HSP90-2 HSP protein in Zea mays

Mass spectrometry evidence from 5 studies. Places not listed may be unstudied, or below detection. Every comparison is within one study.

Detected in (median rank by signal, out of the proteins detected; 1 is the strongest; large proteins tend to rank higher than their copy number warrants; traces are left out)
root (Zea mays with Herbaspirillum seropedicae): rank 80 of 1000 (1 study)
leaf: rank 110 of 1400 (2 studies, 67 to 160)
root: rank 110 of 1000 (3 studies, 57 to 840)

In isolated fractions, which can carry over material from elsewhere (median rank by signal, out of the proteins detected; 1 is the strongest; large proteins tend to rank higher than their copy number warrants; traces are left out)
leaf, depleted of abundant proteins: rank 190 of 2100 (1 study)